Title: PF3D7_0413600 – 26S protease regulatory subunit 6B, putative in Plasmodium falciparum

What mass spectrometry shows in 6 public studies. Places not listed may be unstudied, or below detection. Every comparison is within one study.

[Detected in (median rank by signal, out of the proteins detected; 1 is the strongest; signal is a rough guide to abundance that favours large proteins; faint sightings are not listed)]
* cultured cells  #270 of 3800 (2 studies, 200 to 330)
* asexual blood stage (Plasmodium falciparum with Homo sapiens)  #420 of 5900 (1 study)
* cultured cells (Plasmodium falciparum with Homo sapiens)  #300 of 2500 (1 study)
* stage V gametocytes  #400 of 2300 (1 study)
* gametocytes  #580 of 4300 (1 study)

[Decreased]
* Plasmodium falciparum parasites in cultured human red blood cells, whole cell lysate; GID2 knockout vs wild type: 1.9-fold (n=5)

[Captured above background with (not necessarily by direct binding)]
* streptavidin pull-downs from schizont-stage Plasmodium falciparum NF54 parasites cultured in human erythrocytes; PfSAMS-GFP-BirA pull-down vs wild-type NF54 control pull-down: 2.8-fold (n=3)